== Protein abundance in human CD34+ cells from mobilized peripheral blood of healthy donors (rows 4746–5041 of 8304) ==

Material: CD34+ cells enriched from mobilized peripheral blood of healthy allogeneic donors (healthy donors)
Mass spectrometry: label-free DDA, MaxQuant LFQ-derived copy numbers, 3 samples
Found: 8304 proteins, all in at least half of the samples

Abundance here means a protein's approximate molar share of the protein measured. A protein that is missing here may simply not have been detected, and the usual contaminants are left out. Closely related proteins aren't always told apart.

rank,gene name,share (ppm)
4746,TAF4,0.54
4747,YIF1B,0.54
4748,INTS5,0.54
4749,RABGAP1,0.54
4750,EAPP,0.54
4751,FAM210A,0.54
4752,BTN3A3,0.54
4753,SPINDOC,0.54
4754,DAXX,0.53
4755,TAX1BP3,0.53
4756,GOPC,0.53
4757,MED18,0.53
4758,MLLT11,0.53
4759,CP,0.53
4760,CC2D1A,0.53
4761,SQSTM1,0.53
4762,ING5,0.53
4763,TREX1,0.53
4764,EDARADD,0.53
4765,DDX31,0.53
4766,CDK8,0.53
4767,TCF4,0.53
4768,DHX57,0.53
4769,THEM4,0.53
4770,VARS2,0.53
4771,DDO,0.53
4772,IRAK3,0.53
4773,TRPT1,0.53
4774,DHX40,0.53
4775,SEL1L,0.53
4776,ARFRP1,0.53
4777,TBC1D8B,0.53
4778,MTHFSD,0.52
4779,POLR3B,0.52
4780,SMARCAD1,0.52
4781,SEPHS2,0.52
4782,SLC27A1,0.52
4783,SPNS1,0.52
4784,EGLN1,0.52
4785,SDF2,0.52
4786,RALGAPB,0.52
4787,PUM2,0.52
4788,AKAP13,0.52
4789,BOLA3,0.52
4790,MYL9,0.52
4791,SLC41A3,0.52
4792,SLC39A11,0.52
4793,REXO4,0.52
4794,TSEN2,0.52
4795,MED24,0.52
4796,TMEM179B,0.52
4797,CAND2,0.52
4798,ZFYVE19,0.52
4799,TPM2,0.52
4800,NAGLU,0.52
4801,PATL1,0.52
4802,UBAC2,0.51
4803,BTAF1,0.51
4804,KHDRBS2,0.51
4805,POMP,0.51
4806,AP5S1,0.51
4807,NKAPD1,0.51
4808,KEAP1,0.51
4809,NAA40,0.51
4810,PPFIBP1,0.51
4811,TOR1AIP2,0.51
4812,PCF11,0.51
4813,ALG8,0.51
4814,CLPTM1L,0.51
4815,SNX9,0.51
4816,PARP10,0.51
4817,MTMR14,0.51
4818,ATP6AP1,0.51
4819,RIOK1,0.51
4820,GATB,0.51
4821,IFT74,0.51
4822,RARS2,0.51
4823,BAZ1A,0.51
4824,GNE,0.51
4825,PHF2,0.51
4826,EPN1,0.51
4827,PARVB,0.51
4828,TCAF1,0.5
4829,OMA1,0.5
4830,PCM1,0.5
4831,CTNNA1,0.5
4832,DOCK5,0.5
4833,MAU2,0.5
4834,ARID2,0.5
4835,PI4K2A,0.5
4836,C16orf54,0.5
4837,FNTB,0.5
4838,ITFG2,0.5
4839,RNPC3,0.5
4840,MARK3,0.5
4841,KTI12,0.5
4842,RABGAP1L,0.5
4843,SREK1IP1,0.5
4844,MED27,0.5
4845,SYNRG,0.5
4846,INF2,0.5
4847,TMEM41A,0.5
4848,ATL2,0.5
4849,MLLT1,0.5
4850,SBNO1,0.5
4851,ERCC5,0.5
4852,CEBPB,0.5
4853,PLEKHF1,0.5
4854,PLXNB2,0.49
4855,WIPI2,0.49
4856,ZFP36L2,0.49
4857,RBM19,0.49
4858,ATF7,0.49
4859,RXRB,0.49
4860,GOSR1,0.49
4861,DNAJC21,0.49
4862,CENPB,0.49
4863,GNL3L,0.49
4864,LENG1,0.49
4865,GNPDA2,0.49
4866,ITGAX,0.49
4867,KIAA0930,0.49
4868,RAVER2,0.49
4869,DHX29,0.49
4870,FKBP7,0.49
4871,TMEM69,0.48
4872,IDUA,0.48
4873,SLFN11,0.48
4874,LIN54,0.48
4875,CD68,0.48
4876,GSE1,0.48
4877,HACL1,0.48
4878,CD46,0.48
4879,RNF169,0.48
4880,BRAP,0.48
4881,ANTXR2,0.48
4882,UIMC1,0.48
4883,TBC1D10A,0.48
4884,BPI,0.48
4885,RMC1,0.48
4886,MFSD1,0.48
4887,GNPAT,0.48
4888,TMEM35B,0.48
4889,FAM91A1,0.48
4890,HS2ST1,0.48
4891,SLC16A1,0.48
4892,APAF1,0.48
4893,CMC1,0.48
4894,CD33,0.48
4895,KDM5D,0.48
4896,PAN3,0.48
4897,INTS2,0.48
4898,EP400,0.48
4899,RPF1,0.48
4900,THAP11,0.48
4901,KIF4A,0.48
4902,NKAP,0.48
4903,ZNF740,0.48
4904,SCAF1,0.48
4905,PRNP,0.47
4906,PTRH1,0.47
4907,SLC33A1,0.47
4908,MED11,0.47
4909,ZMAT5,0.47
4910,NFKBIE,0.47
4911,ALCAM,0.47
4912,HIRA,0.47
4913,BAP1,0.47
4914,STK3,0.47
4915,PPAN,0.47
4916,RENBP,0.47
4917,RUNX3,0.47
4918,FOXK2,0.47
4919,ERCC1,0.47
4920,ADGRE5,0.47
4921,ERCC4,0.47
4922,RNASE6,0.47
4923,BPTF,0.47
4924,FBXO3,0.47
4925,STK38L,0.47
4926,KRAS,0.47
4927,SRGN,0.47
4928,GPRIN3,0.47
4929,ANAPC4,0.47
4930,LMF2,0.46
4931,CD58,0.46
4932,LPCAT4,0.46
4933,MORC2,0.46
4934,WDR83,0.46
4935,BMP2K,0.46
4936,TMEM209,0.46
4937,MXRA7,0.46
4938,POU2F1,0.46
4939,SORL1,0.46
4940,IGHM,0.46
4941,TCEAL1,0.46
4942,CCZ1B/CCZ1,0.46
4943,TAOK1,0.46
4944,NCDN,0.46
4945,SIGIRR,0.46
4946,FAM133B,0.46
4947,TM9SF1,0.46
4948,CAPN7,0.46
4949,TUBB1,0.46
4950,TSPYL5,0.46
4951,TK2,0.46
4952,ANKRD54,0.46
4953,JUP,0.45
4954,ING3,0.45
4955,DDHD2,0.45
4956,POLR3E,0.45
4957,AKT2,0.45
4958,CD151,0.45
4959,HELLS,0.45
4960,C5orf24,0.45
4961,COQ8B,0.45
4962,BRPF1,0.45
4963,MPP7,0.45
4964,KANK2,0.45
4965,STK11IP,0.45
4966,CREBBP,0.45
4967,KIT,0.45
4968,KIF13B,0.45
4969,SMAP1,0.45
4970,RANBP9,0.45
4971,POM121C,0.45
4972,MX2,0.45
4973,PPP1R11,0.45
4974,SPR,0.45
4975,CDCA7L,0.45
4976,CHD1,0.45
4977,PHIP,0.45
4978,YIPF4,0.45
4979,ARFGEF2,0.45
4980,HEATR5B,0.45
4981,ATF2,0.45
4982,MED8,0.45
4983,PLD4,0.45
4984,PPP1R3D,0.45
4985,ATG12,0.45
4986,TRAPPC13,0.45
4987,RETREG2,0.45
4988,NCOR2,0.45
4989,EPN3,0.45
4990,PNISR,0.45
4991,ZNF687,0.45
4992,CCDC71L,0.45
4993,ENPP4,0.44
4994,ODF2,0.44
4995,NUDT8,0.44
4996,MAP3K7,0.44
4997,DDX49,0.44
4998,ICAM1,0.44
4999,SVIP,0.44
5000,YIPF3,0.44
5001,TOR2A,0.44
5002,TRIM14,0.44
5003,TXLNG,0.44
5004,TMEM63A,0.44
5005,BRD1,0.44
5006,TADA3,0.44
5007,PRKD3,0.44
5008,VMA22,0.44
5009,IGKV3D-20,0.44
5010,TP53I11,0.44
5011,LARP1B,0.44
5012,PBX1,0.44
5013,NABP1,0.44
5014,RASL10B,0.44
5015,TBCK,0.44
5016,ZCCHC9,0.44
5017,IDS,0.44
5018,CCDC50,0.44
5019,UBP1,0.44
5020,LIN7A,0.44
5021,DUSP12,0.44
5022,ODR4,0.44
5023,DAPP1,0.44
5024,PITPNC1,0.44
5025,ESF1,0.43
5026,NAA30,0.43
5027,ZBTB44,0.43
5028,DECR2,0.43
5029,MATK,0.43
5030,MAP3K20,0.43
5031,WDR59,0.43
5032,FAM20B,0.43
5033,SAT2,0.43
5034,ALG9,0.43
5035,ING1,0.43
5036,COLGALT2,0.43
5037,RAD17,0.43
5038,FTSJ1,0.43
5039,ACOT8,0.43
5040,LARP6,0.43
5041,GNB1L,0.43